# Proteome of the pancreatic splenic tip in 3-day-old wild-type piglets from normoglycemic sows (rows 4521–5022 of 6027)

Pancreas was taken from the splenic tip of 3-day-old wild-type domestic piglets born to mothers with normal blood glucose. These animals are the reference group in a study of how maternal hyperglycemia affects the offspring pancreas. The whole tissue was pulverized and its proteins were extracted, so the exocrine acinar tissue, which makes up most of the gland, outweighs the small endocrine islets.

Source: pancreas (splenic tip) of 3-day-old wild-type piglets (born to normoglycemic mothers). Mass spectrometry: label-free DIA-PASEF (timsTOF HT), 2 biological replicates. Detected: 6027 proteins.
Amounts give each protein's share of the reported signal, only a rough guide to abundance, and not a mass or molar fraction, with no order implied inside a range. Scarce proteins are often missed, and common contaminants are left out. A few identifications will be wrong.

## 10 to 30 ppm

| gene | description |
| --- | --- |
| A0A287A0R7 | E3 ubiquitin-protein ligase RNF213 |
| A0A8W4FN28 | Ras-related protein Rap-2a-like |
| AATF | Apoptosis antagonizing transcription factor |
| ABCD1 | ATP binding cassette subfamily D member 1 |
| ABHD12 | Lysophosphatidylserine lipase ABHD12 |
| ACD | ACD shelterin complex subunit and telomerase recruitment factor |
| ACOX2 | Acyl-coenzyme A oxidase |
| ACP2 | Lysosomal acid phosphatase |
| ACVR1B | receptor protein serine/threonine kinase |
| ADGRG1 | Adhesion G-protein coupled receptor G1 |
| ADGRL2 | Adhesion G protein-coupled receptor L2 |
| ADPRH | ADP-ribosylarginine hydrolase |
| ADSS1 | Adenylosuccinate synthetase isozyme 1 |
| AFG2A | vesicle-fusing ATPase |
| AHCYL2 | Adenosylhomocysteinase like 2 |
| AK4 | Adenylate kinase 4, mitochondrial |
| AKAP10 | A-kinase anchor protein 10, mitochondrial |
| AKT1 | RAC-alpha serine/threonine-protein kinase |
| ALG11 | GDP-Man:Man(3)GlcNAc(2)-PP-Dol alpha-1,2-mannosyltransferase |
| AMPD3 | AMP deaminase |
| ANAPC1 | Anaphase promoting complex subunit 1 |
| ANAPC4 | Anaphase-promoting complex subunit 4 |
| ANKZF1 | Ankyrin repeat and zinc finger peptidyl tRNA hydrolase 1 |
| AOX1 | Aldehyde oxidase 1 |
| APBB2 | Amyloid beta protein binding family B member 2 |
| APLF | Aprataxin and PNKP like factor |
| APLP2 | Amyloid beta like protein 2 |
| ARB2A | Family with sequence similarity 172 member A |
| ARHGAP18 | Rho GTPase activating protein 18 |
| ARHGAP21 | Rho GTPase activating protein 21 |
| ARHGAP24 | Rho GTPase activating protein 24 |
| ARHGAP27 | Rho GTPase activating protein 27 |
| ARHGEF12 | Rho guanine nucleotide exchange factor 12 |
| ARHGEF40 | Rho guanine nucleotide exchange factor 40 |
| ARIH2 | RBR-type E3 ubiquitin transferase |
| ARNT | Aryl hydrocarbon receptor nuclear translocator |
| ARSB | Arylsulfatase B |
| ASMTL | Acetylserotonin O-methyltransferase like |
| ASS1 | Argininosuccinate synthase |
| ATAD2B | ATPase family AAA domain containing 2B |
| ATF1 | Activating transcription factor 1 |
| ATG2B | Autophagy related 2B |
| ATP2A3 | Sarcoplasmic/endoplasmic reticulum calcium ATPase 3 |
| ATP7B | P-type Cu(+) transporter |
| ATP9B | Phospholipid-transporting ATPase |
| ATXN3 | ubiquitinyl hydrolase 1 |
| B4GAT1 | Beta-1,4-glucuronyltransferase 1 |
| BAD | BCL2 associated agonist of cell death |
| BCL2L15 | BCL2 like 15 |
| BCL9L | BCL9 like |
| BCR | BCR activator of RhoGEF and GTPase |
| BMP2K | BMP2 inducible kinase |
| BOK | BCL2 family apoptosis regulator BOK |
| BRAT1 | BRCA1 associated ATM activator 1 |
| BSPRY | B box and SPRY domain-containing protein isoform 2 |
| C1GALT1C1 | C1GALT1-specific chaperone 1 |
| C1QC | Complement C1q C chain |
| C2CD2 | C2 calcium dependent domain containing 2 |
| C2H19orf25 | Chromosome 2 C19orf25 homolog |
| C2H5orf24 | Chromosome 2 C5orf24 homolog |
| C4H8orf82 | Chromosome 4 C8orf82 homolog |
| C6H1orf50 | Chromosome 6 C1orf50 homolog |
| C7H6orf132 | Chromosome 7 C6orf132 homolog |
| CA8 | Carbonic anhydrase 8 |
| CACUL1 | CDK2 associated cullin domain 1 |
| CANT1 | Calcium activated nucleotidase 1 |
| CARNMT1 | Carnosine N-methyltransferase |
| CASP2 | Caspase 2 |
| CBLL1 | E3 ubiquitin-protein ligase Hakai |
| CBX8 | Chromobox 8 |
| CC2D1B | Coiled-coil and C2 domain containing 1B |
| CCDC51 | Coiled-coil domain containing 51 |
| CCNK | Cyclin K |
| CCZ1 | Vacuolar fusion protein CCZ1 homolog |
| CD109 | CD109 molecule |
| CD276 | CD276 molecule |
| CDC16 | Cell division cycle 16 |
| CEBPZ | CCAAT enhancer binding protein zeta |
| CELA2A | Chymotrypsin-like elastase family member 2A |
| CEP350 | Centrosomal protein 350 |
| CFAP36 | Cilia- and flagella-associated protein 36 |
| CGGBP1 | CGG triplet repeat-binding protein 1 |
| CIC | Capicua transcriptional repressor |
| CIRBP | Cold-inducible RNA-binding protein |
| CIZ1 | CDKN1A interacting zinc finger protein 1 |
| CKMT1A | Creatine kinase U-type, mitochondrial |
| CLCN3 | Chloride channel protein |
| CLCN7 | Chloride channel protein |
| CMC1 | COX assembly mitochondrial protein |
| CMPK2 | Cytidine/uridine monophosphate kinase 2 |
| CNNM3 | Metal transporter |
| CNOT10 | CCR4-NOT transcription complex subunit 10 |
| CNOT11 | CCR4-NOT transcription complex subunit 11 |
| CNOT4 | CCR4-NOT transcription complex subunit 4 |
| CNOT6L | poly(A)-specific ribonuclease |
| CNRIP1 | CB1 cannabinoid receptor-interacting protein 1 |
| COL5A2 | Collagen alpha-2(V) chain preproprotein |
| CPN2 | Carboxypeptidase N subunit 2 |
| CREBBP | histone acetyltransferase |
| CREG1 | Cellular repressor of E1A stimulateds 1 |
| CROCC | Ciliary rootlet coiled-coil, rootletin |
| CRTAP | Cartilage associated protein |
| CTSF | Cathepsin F |
| CTSH | Pro-cathepsin H |
| CTTNBP2NL | CTTNBP2 N-terminal like |
| CXXC1 | CXXC-type zinc finger protein 1 |
| CYBC1 | Essential for reactive oxygen species protein |
| CYGB | superoxide dismutase |
| CYLD | Ubiquitin carboxyl-terminal hydrolase CYLD |
| CYP7B1 | Cytochrome P450 family 7 subfamily B member 1 |
| DCAF1 | DDB1 and CUL4 associated factor 1 |
| DDX10 | ATP-dependent RNA helicase |
| DDX51 | ATP-dependent RNA helicase |
| DEF6 | DEF6 guanine nucleotide exchange factor |
| DGKZ | Diacylglycerol kinase |
| DHRS7 | Dehydrogenase/reductase 7 |
| DHX37 | RNA helicase |
| DLG3 | Discs large MAGUK scaffold protein 3 |
| DMAC2 | Distal membrane arm assembly component 2 |
| DNAAF5 | Dynein axonemal assembly factor 5 |
| DNAJB12 | DnaJ heat shock protein family (Hsp40) member B12 |
| DNAJB9 | DnaJ homolog subfamily B member 9 |
| DNMT3A | DNA (cytosine-5-)-methyltransferase |
| DPH2 | 2-(3-amino-3-carboxypropyl)histidine synthase subunit 2 |
| DPH6 | Diphthine--ammonia ligase |
| DPP4 | Dipeptidyl peptidase 4 |
| DST | Dystonin |
| DTX3L | E3 ubiquitin-protein ligase |
| EFR3A | EFR3 homolog A |
| EGF | Pro-epidermal growth factor |
| EIF2AK4 | non-specific serine/threonine protein kinase |
| ELMO3 | Engulfment and cell motility 3 |
| ELP6 | Elongator complex protein 6 |
| ENTPD7 | Ectonucleoside triphosphate diphosphohydrolase 7 |
| EPB41L4B | Erythrocyte membrane protein band 4.1 like 4B |
| EPB42 | Erythrocyte membrane protein band 4.2 |
| EPN2 | Epsin 2 |
| EPS8 | Epidermal growth factor receptor pathway substrate 8 |
| ERI3 | ERI1 exoribonuclease family member 3 |
| ESS2 | Ess-2 splicing factor homolog |
| EVL | Ena/VASP-like protein |
| EXOC5 | Exocyst complex component 5 |
| EXOSC5 | Exosome component 5 |
| FAIM | Fas apoptotic inhibitory molecule |
| FASTKD2 | FAST kinase domain-containing protein 2, mitochondrial |
| FBXL8 | F-box and leucine rich repeat protein 8 |
| FBXW11 | F-box and WD repeat domain containing 11 |
| FCF1 | FCF1 rRNA-processing protein |
| FCHO2 | F-BAR domain only protein 2 |
| FDFT1 | Squalene synthase |
| FGD4 | FYVE, RhoGEF and PH domain containing 4 |
| FHOD1 | Formin homology 2 domain containing 1 |
| FKBP7 | peptidylprolyl isomerase |
| FLAD1 | FAD synthase |
| FLVCR1 | FLVCR heme transporter 1 |
| FMR1 | Fragile X messenger ribonucleoprotein 1 |
| FOLH1B | Folate hydrolase 1B |
| FOXRED1 | FAD-dependent oxidoreductase domain-containing protein 1 |
| FRMD8 | FERM domain-containing protein 8 |
| FRYL | FRY like transcription coactivator |
| FTCD | Formimidoyltransferase-cyclodeaminase |
| GALNT10 | Polypeptide N-acetylgalactosaminyltransferase |
| GCC1 | GRIP and coiled-coil domain containing 1 |
| GCLC | Glutamate--cysteine ligase |
| GEMIN4 | Gem nuclear organelle associated protein 4 |
| GID8 | GID complex subunit 8 homolog |
| GK | glycerol kinase |
| GLE1 | mRNA export factor GLE1 |
| GPN1 | GPN-loop GTPase |
| GPN3 | GPN-loop GTPase 3 |
| GRHL2 | Grainyhead like transcription factor 2 |
| GSTCD | Glutathione S-transferase C-terminal domain-containing protein |
| GTF2F1 | Transcription initiation factor IIF subunit alpha |
| GUCY1B1 | Guanylate cyclase soluble subunit beta-1 |
| HARS2 | histidine--tRNA ligase |
| HAUS1 | HAUS augmin-like complex subunit 1 |
| HAUS7 | HAUS augmin like complex subunit 7 |
| HAX1 | HCLS1-associated protein X-1 |
| HDAC10 | Histone deacetylase 10 |
| HEATR6 | HEAT repeat-containing protein 6 |
| HECTD3 | HECT domain E3 ubiquitin protein ligase 3 |
| HIRA | Protein HIRA |
| HPDL | 4-hydroxyphenylpyruvate dioxygenase |
| HSPA6 | Heat shock 70 kDa protein 6 |
| HYCC1 | Family with sequence similarity 126 member A |
| IFRD1 | Interferon-related developmental regulator 1 |
| IGF1R | Tyrosine-protein kinase receptor |
| IKBIP | IKBKB interacting protein |
| IKBKB | IkappaB kinase |
| IMP4 | IMP U3 small nucleolar ribonucleoprotein 4 |
| IMPACT | Protein IMPACT |
| INPP5K | Inositol polyphosphate-5-phosphatase K |
| INTS10 | Integrator complex subunit 10 |
| INTS12 | Integrator complex subunit 12 |
| INTS5 | Integrator complex subunit 5 |
| INTS7 | Integrator complex subunit 7 |
| IPO13 | Importin-13 |
| ISG15 | ISG15 ubiquitin like modifier |
| ISLR | Immunoglobulin superfamily containing leucine rich repeat |
| ITFG1 | Integrin alpha FG-GAP repeat containing 1 |
| ITPR2 | Inositol 1,4,5-trisphosphate receptor |
| KANK3 | KN motif and ankyrin repeat domains 3 |
| KAT7 | histone acetyltransferase |
| KBTBD7 | Kelch repeat and BTB domain containing 7 |
| KCMF1 | E3 ubiquitin-protein ligase KCMF1 |
| KCNQ1 | Potassium voltage-gated channel subfamily KQT member 1 |
| KDM3B | Lysine-specific demethylase |
| KIFC1 | Kinesin-like protein |
| KLC2 | Kinesin light chain |
| KRI1 | Protein KRI1 homolog |
| L2HGDH | L-2-hydroxyglutarate dehydrogenase, mitochondrial |
| LARP4B | La ribonucleoprotein 4B |
| LARS2 | leucine--tRNA ligase |
| LAS1L | LAS1 like ribosome biosis factor |
| LATS1 | Large tumor suppressor kinase 1 |
| LBR | Delta(14)-sterol reductase LBR |
| LCN2 | Lipocalin 2 |
| LETMD1 | LETM1 domain containing 1 |
| LLGL1 | LLGL scribble cell polarity complex component 1 |
| LOC100153094 | glutathione transferase |
| LOC100515185 | Bile acid-CoA:amino acid N-acyltransferase |
| LOC110260809 | Rab-like protein 2B |
| LONP2 | Lon protease homolog 2, peroxisomal |
| LRRC41 | Leucine-rich repeat-containing protein 41 |
| LRRC8D | Leucine rich repeat containing 8 VRAC subunit D |
| LTBP2 | Latent-transforming growth factor beta-binding protein 2 |
| LYSMD2 | LysM and putative peptidoglycan-binding domain-containing protein 2 |
| MACROD2 | Mono-ADP ribosylhydrolase 2 |
| MADD | MAP kinase-activating death domain protein |
| MAK16 | Protein MAK16 homolog |
| MAP2K7 | mitogen-activated protein kinase kinase |
| MAP3K7 | Mitogen-activated protein kinase kinase kinase 7 |
| MAP4K4 | non-specific serine/threonine protein kinase |
| MAP4K5 | Mitogen-activated protein kinase kinase kinase kinase |
| MAP7D1 | MAP7 domain containing 1 |
| MARS2 | Methionine--tRNA ligase, mitochondrial |
| MCUR1 | Mitochondrial calcium uniporter regulator 1 |
| MED10 | Mediator of RNA polymerase II transcription subunit 10 |
| MED14 | Mediator of RNA polymerase II transcription subunit 14 |
| MED17 | Mediator of RNA polymerase II transcription subunit 17 |
| MED22 | Mediator of RNA polymerase II transcription subunit 22 |
| MED24 | Mediator of RNA polymerase II transcription subunit 24 |
| MED31 | Mediator of RNA polymerase II transcription subunit 31 |
| MED4 | Mediator of RNA polymerase II transcription subunit 4 |
| METAP1D | Methionine aminopeptidase |
| METTL13 | Methyltransferase 13, eEF1A lysine and N-terminal methyltransferase |
| METTL16 | U6 small nuclear RNA (adenine-(43)-N(6))-methyltransferase |
| METTL26 | Methyltransferase-like 26 |
| MMAB | Metabolism of cobalamin associated B |
| MMP15 | Matrix metallopeptidase 15 |
| MMP2 | 72 kDa type IV collagenase |
| MOB3A | MOB kinase activator 3A |
| MPP7 | MAGUK p55 subfamily member 7 |
| MPZL1 | Myelin protein zero like 1 |
| MRC2 | Mannose receptor C type 2 |
| MRPL2 | Mitochondrial ribosomal protein L2 |
| MRPL44 | Large ribosomal subunit protein mL44 |
| MRPL54 | Large ribosomal subunit protein mL54 |
| MRPS21 | 28S ribosomal protein S21, mitochondrial |
| MRPS35 | Mitochondrial ribosomal protein S35 |
| MRPS6 | Small ribosomal subunit protein bS6m |
| MT3 | Metallothionein-3 |
| MTMR9 | Myotubularin-related protein 9 |
| MXRA8 | Matrix remodeling-associated protein 8 |
| MYD88 | Myeloid differentiation primary response protein MyD88 |
| MYOF | Myoferlin |
| NAA30 | N-alpha-acetyltransferase 30, NatC catalytic subunit |
| NACC1 | Nucleus accumbens associated 1 |
| NADSYN1 | Glutamine-dependent NAD(+) synthetase |
| NCAM1 | Neural cell adhesion molecule 1 |
| NCAPD3 | Condensin-2 complex subunit D3 |
| NCDN | Neurochondrin |
| NDE1 | NudE neurodevelopment protein 1 |
| NDUFAF4 | NADH dehydrogenase [ubiquinone] 1 alpha subcomplex assembly factor 4 |
| NEDD1 | NEDD1 gamma-tubulin ring complex targeting factor |
| NEU1 | Sialidase-1 |
| NFX1 | Nuclear transcription factor, X-box binding 1 |
| NISCH | Nischarin |
| NME7 | Nucleoside diphosphate kinase homolog 7 |
| NMI | N-myc and STAT interactor |
| NMNAT1 | Nicotinamide-nucleotide adenylyltransferase |
| NOL11 | Nucleolar protein 11 |
| NOP53 | Ribosome biogenesis protein NOP53 |
| NOTCH2 | Neurogenic locus notch homolog protein 2 isoform 1 preproprotein |
| NPNT | Nephronectin |
| NR2C2 | Nuclear receptor subfamily 2 group C member 2 |
| NRBF2 | Nuclear receptor binding factor 2 |
| NSUN5 | NOP2/Sun RNA methyltransferase 5 |
| NSUN6 | NOP2/Sun RNA methyltransferase 6 |
| NUB1 | Negative regulator of ubiquitin like proteins 1 |
| NUDT18 | Nudix hydrolase 18 |
| NVL | Nuclear VCP like |
| NXT2 | Nuclear transport factor 2 like export factor 2 |
| OGFR | Opioid growth factor receptor (OGFr) conserved domain-containing protein |
| ORC4 | Origin recognition complex subunit 4 |
| OTUD4 | ubiquitinyl hydrolase 1 |
| P12067 | Lysozyme C-1 |
| P15983 | SLA class II histocompatibility antigen, DQ haplotype D beta chain |
| PAN2 | PAN2-PAN3 deadenylation complex catalytic subunit PAN2 |
| PBX3 | PBX homeobox 3 |
| PCF11 | PCF11 cleavage and polyadenylation factor subunit |
| PDZD8 | PDZ domain containing 8 |
| PEX3 | Peroxisomal assembly protein PEX3 |
| PHF3 | PHD finger protein 3 |
| PHKA1 | Phosphorylase b kinase regulatory subunit |
| PIGQ | Phosphatidylinositol N-acetylglucosaminyltransferase subunit Q isoform X3 |
| PIGR | Polymeric immunoglobulin receptor |
| PIP4P1 | Phosphatidylinositol-4,5-bisphosphate 4-phosphatase |
| PIP5K1A | Phosphatidylinositol 4-phosphate 5-kinase type-1 alpha isoform X5 |
| PLEKHA1 | Pleckstrin homology domain containing A1 |
| PLPP6 | Polyisoprenoid diphosphate/phosphate phosphohydrolase PLPP6 |
| PLXND1 | Plexin D1 |
| PMAP23 | Antibacterial peptide PMAP-23 |
| PMS2 | Mismatch repair endonuclease PMS2 isoform a |
| PMVK | Phosphomevalonate kinase |
| PNPLA6 | Patatin like phospholipase domain containing 6 |
| POLB | DNA polymerase |
| POLR3C | DNA-directed RNA polymerase III subunit RPC3 |
| POLR3D | RNA polymerase III subunit D |
| POMGNT1 | Protein O-linked-mannose beta-1,2-N-acetylglucosaminyltransferase |
| POMT1 | Dolichyl-phosphate-mannose--protein mannosyltransferase |
| POMT2 | Dolichyl-phosphate-mannose--protein mannosyltransferase |
| POP1 | POP1 homolog, ribonuclease P/MRP subunit |
| PPP1R12C | Protein phosphatase 1 regulatory subunit |
| PPP1R9B | Protein phosphatase 1 regulatory subunit 9B |
| PPY | Pancreatic polypeptide prohormone |
| PRC1 | Protein regulator of cytokinesis 1 |
| PRKRA | Protein activator of interferon induced protein kinase EIF2AK2 |
| PRMT9 | Protein arginine methyltransferase 9 |
| PROC | Vitamin K-dependent protein C |
| PROSER2 | Proline and serine rich 2 |
| PSME3IP1 | Proteasome activator subunit 3 interacting protein 1 |
| PSME4 | Proteasome activator complex subunit 4 |
| PTAR1 | Protein prenyltransferase alpha subunit repeat containing 1 |
| PTGES2 | Prostaglandin E synthase 2 |
| PTP4A1 | protein-tyrosine-phosphatase |
| PTPMT1 | Protein tyrosine phosphatase mitochondrial 1 |
| PTPN12 | protein-tyrosine-phosphatase |
| PTPN9 | Protein tyrosine phosphatase non-receptor type 9 |
| PUM2 | Pumilio RNA binding family member 2 |
| QPCT | Glutaminyl-peptide cyclotransferase |
| RAB12 | RAB12, member RAS onco family |
| RAB22A | RAB22A, member RAS oncogene family |
| RAB25 | Ras-related protein Rab-25 |
| RAB28 | Ras-related protein Rab-28 |
| RAB30 | RAB30, member RAS onco family |
| RAB34 | Ras-related protein Rab-34 |
| RAB3IP | RAB3A interacting protein |
| RABGEF1 | RAB guanine nucleotide exchange factor 1 |
| RAI14 | Retinoic acid induced 14 |
| RANBP10 | RAN binding protein 10 |
| RAP1GAP | RAP1 GTPase activating protein |
| RASA1 | RAS p21 protein activator 1 |
| RB1 | RB transcriptional corepressor 1 |
| RBM12B | RNA binding motif protein 12B |
| RBM19 | RNA binding motif protein 19 |
| RBM38 | RNA-binding protein 38 |
| RBM6 | RNA binding motif protein 6 |
| RBPJ | Recombination signal binding protein for immunoglobulin kappa J region |
| RCE1 | Farnesylated proteins-converting enzyme 2 |
| RCL1 | RNA terminal phosphate cyclase like 1 |
| RCN2 | Reticulocalbin 2 |
| RELCH | LisH domain and HEAT repeat-containing protein KIAA1468 homolog isoform X4 |
| RHOT2 | Mitochondrial Rho GTPase 2 |
| RIMOC1 | RAB7A interacting MON1-CCZ1 complex subunit 1 |
| RIN2 | Ras and Rab interactor 2 |
| RNF14 | RBR-type E3 ubiquitin transferase |
| RNF170 | E3 ubiquitin-protein ligase RNF170 |
| RPP30 | Ribonuclease P/MRP subunit p30 |
| RRP1B | Ribosomal RNA processing 1B |
| RRP7A | Ribosomal RNA processing 7 homolog A |
| RRP8 | Ribosomal RNA-processing protein 8 |
| RSBN1L | Round spermatid basic protein 1 like |
| RTN4IP1 | Reticulon 4 interacting protein 1 |
| RUFY3 | Protein RUFY3 isoform X4 |
| RWDD1 | RWD domain containing 1 |
| SCAF11 | SR-related CTD associated factor 11 |
| SCOC | Short coiled-coil protein |
| SCYL3 | Protein-associating with the carboxyl-terminal domain of ezrin isoform 1 |
| SEC14L1 | SEC14 like lipid binding 1 |
| SELENON | Selenoprotein N |
| SEMA4B | Semaphorin 4B |
| Serpina6 | Corticosteroid-binding globulin |
| SF3B4 | Splicing factor 3b subunit 4 |
| SFSWAP | Splicing factor SWAP |
| SGCD | Sarcoglycan delta |
| SGSH | N-sulfoglucosamine sulfohydrolase |
| SGSM1 | Small G protein signaling modulator 1 |
| SH3BP1 | SH3 domain binding protein 1 |
| SH3RF1 | E3 ubiquitin-protein ligase SH3RF1 |
| SH3TC1 | SH3 domain and tetratricopeptide repeats 1 |
| SHANK2 | SH3 and multiple ankyrin repeat domains 2 |
| SHC1 | SHC-transforming protein 1 |
| SLC12A8 | Solute carrier family 12 member 8 |
| SLC25A36 | Solute carrier family 25 member 36 |
| SLC30A1 | Solute carrier family 30 member 1 |
| SLC4A2 | Anion exchange protein |
| SMAD2 | Mothers against decapentaplegic homolog |
| SNCA | Alpha-synuclein |
| SNUPN | Snurportin-1 |
| SNX29 | Sorting nexin 29 |
| SOX9 | Transcription factor SOX-9 |
| SPATS2 | Spermatogenesis associated serine rich 2 |
| SPG21 | Maspardin |
| SPINT1 | Serine peptidase inhibitor, Kunitz type 1 |
| SRCAP | Snf2 related CREBBP activator protein |
| SSH3 | protein-serine/threonine phosphatase |
| STAB1 | Stabilin 1 |
| STAU2 | Double-stranded RNA-binding protein Staufen homolog 2 |
| STK25 | non-specific serine/threonine protein kinase |
| STK3 | Serine/threonine-protein kinase 3 |
| SUGP1 | SURP and G-patch domain containing 1 |
| SYNJ2BP | Synaptojanin 2 binding protein |
| SYNM | Synemin |
| TAB3 | TGF-beta activated kinase 1 (MAP3K7) binding protein 3 |
| TAF6 | Transcription initiation factor TFIID subunit 6 |
| TARBP2 | RISC-loading complex subunit TARBP2 |
| TBC1D5 | TBC1 domain family member 5 |
| TBC1D9B | TBC1 domain family member 9B |
| TBCEL | Leucine-rich repeat-containing protein 51 |
| TCAF1 | TRPM8 channel associated factor 1 |
| TGFBRAP1 | Transforming growth factor beta receptor associated protein 1 |
| THA1 | Threonine aldolase 1 |
| THAP11 | THAP domain-containing protein 11 |
| THUMPD2 | THUMP domain containing 2 |
| TIGAR | Fructose-2,6-bisphosphatase TIGAR |
| TIMELESS | Timeless circadian regulator |
| TIMP1 | Metalloproteinase inhibitor 1 |
| TK2 | Thymidine kinase 2 |
| TLK1 | Tousled like kinase 1 |
| TLR3 | Toll like receptor 3 |
| TMA16 | Translation machinery-associated protein 16 |
| TMEM161A | Transmembrane protein 161A |
| TMEM209 | Transmembrane protein 209 |
| TNK1 | non-specific protein-tyrosine kinase |
| TNPO2 | Transportin 2 |
| TNS2 | Tensin 2 |
| TOM1L2 | TOM1-like protein 2 isoform 3 |
| TPCN1 | Two pore calcium channel protein 1 isoform X1 |
| TRAF6 | TNF receptor-associated factor 6 |
| TRAPPC12 | Trafficking protein particle complex subunit 12 |
| TRAPPC6A | Trafficking protein particle complex subunit 6A |
| TRAPPC6B | Trafficking protein particle complex subunit 6B |
| TRIM33 | RING-type E3 ubiquitin transferase |
| TRIM4 | E3 ubiquitin-protein ligase TRIM4 isoform beta |
| TRIM56 | RING-type E3 ubiquitin transferase |
| TRIP6 | Thyroid hormone receptor interactor 6 |
| TRMT10C | tRNA methyltransferase 10 homolog C |
| TRMT1L | TRMT1-like protein |
| TSC2 | TSC complex subunit 2 |
| TSC22D3 | TSC22 domain family member 3 |
| TSEN34 | tRNA-splicing endonuclease subunit Sen34 |
| TSSC4 | U5 small nuclear ribonucleoprotein TSSC4 |
| TTC19 | Tetratricopeptide repeat domain 19 |
| TTC27 | Tetratricopeptide repeat protein 27 |
| TTL | Tubulin--tyrosine ligase |
| TUBB4A | Tubulin beta chain |
| TUBGCP6 | Tubulin gamma complex associated protein 6 |
| TWSG1 | Twisted gastrulation BMP signaling modulator 1 |
| TXNIP | Thioredoxin-interacting protein |
| TXNL4A | Thioredoxin-like protein |
| UBE2C | Ubiquitin-conjugating enzyme E2 C |
| UBE2Q1 | Ubiquitin conjugating enzyme E2 Q1 |
| UBR3 | E3 ubiquitin-protein ligase |
| UHRF2 | E3 ubiquitin-protein ligase UHRF |
| UQCC1 | Ubiquinol-cytochrome c reductase complex assembly factor 1 |
| UQCC3 | Ubiquinol-cytochrome-c reductase complex assembly factor 3 |
| USP40 | Ubiquitin carboxyl-terminal hydrolase 40 isoform X1 |
| VAV2 | Vav guanine nucleotide exchange factor 2 |
| VIRMA | Vir like m6A methyltransferase associated |
| VLDLR | Very low density lipoprotein receptor |
| VPS28 | Vacuolar protein sorting-associated protein 28 homolog |
| VPS35L | VPS35 endosomal protein-sorting factor-like |
| VPS39 | VPS39 subunit of HOPS complex |
| VPS50 | VPS50 subunit of EARP/GARPII complex |
| VPS53 | Vacuolar protein sorting-associated protein 53 homolog |
| VPS8 | VPS8 subunit of CORVET complex |
| VWA5A | von Willebrand factor A domain containing 5A |
| WASL | Neural Wiskott-Aldrich syndrome protein |
| WDR20 | WD repeat domain 20 |
| WDR24 | GATOR2 complex protein WDR24 |
| WDR26 | WD repeat-containing protein 26 |
| WDR33 | Pre-mRNA 3' end processing protein WDR33 isoform X1 |
| WDR45 | WD repeat domain phosphoinositide-interacting protein 4 |
| WDR7 | WD repeat domain 7 |
| WDR81 | WD repeat domain 81 |
| WRNIP1 | ATPase WRNIP1 isoform 1 |
| WWOX | WW domain-containing oxidoreductase |
| XXYLT1 | Xyloside xylosyltransferase 1 |
| YDJC | Carbohydrate deacetylase |
| YTHDC2 | YTH N6-methyladenosine RNA binding protein C2 |
| ZC3H13 | Zinc finger CCCH-type containing 13 |
| ZC3H7A | Zinc finger CCCH domain-containing protein 7A |
| ZFYVE16 | Zinc finger FYVE domain-containing protein 16 |
| ZFYVE21 | Zinc finger FYVE domain-containing protein 21 isoform 2 |
| ZGPAT | Zinc finger CCCH-type with G patch domain-containing protein |
| ZMYM4 | Zinc finger MYM-type containing 4 |
| ZNF277 | Zinc finger protein 277 |
| ZNF384 | Zinc finger protein 384 |
| ZNF618 | Zinc finger protein 618 |
| ZNF687 | Zinc finger protein 687 |
| ZWILCH | Protein zwilch |